**EG:140G11.5 Thioredoxin domain-containing protein 17, Drosophila melanogaster [Q9U1K7]**

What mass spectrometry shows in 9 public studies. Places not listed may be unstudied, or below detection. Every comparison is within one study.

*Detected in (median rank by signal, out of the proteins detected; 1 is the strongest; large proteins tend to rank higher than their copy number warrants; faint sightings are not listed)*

S2R+ cells	#680 of 4200 (1 study)
prepupa	#1000 of 6900 (1 study)
larva	#1100 of 5100 (2 studies, 860 to 1300)
testis	#2200 of 5700 (1 study)
midgut	#1700 of 2400 (1 study)
head	#2900 of 5300 (3 studies, 1800 to 3700)

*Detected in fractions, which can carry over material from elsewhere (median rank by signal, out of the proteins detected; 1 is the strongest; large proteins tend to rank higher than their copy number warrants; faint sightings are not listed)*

L2-4 cells, cytoplasm	#520 of 3300 (1 study)
L2-4 cells, membranes	#1000 of 3900 (1 study)